## Fau (FAU ubiquitin like and ribosomal protein S30 fusion), Cricetulus griseus

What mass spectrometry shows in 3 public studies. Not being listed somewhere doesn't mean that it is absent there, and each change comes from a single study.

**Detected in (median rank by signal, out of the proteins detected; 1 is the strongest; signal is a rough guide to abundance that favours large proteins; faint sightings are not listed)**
V79 cells  no. 640 of 2200 (1 study)
CHO-K1 cells  no. 1100 of 5000 (2 studies, 760 to 1300)
CHO-K1GS cells  no. 1400 of 4700 (1 study)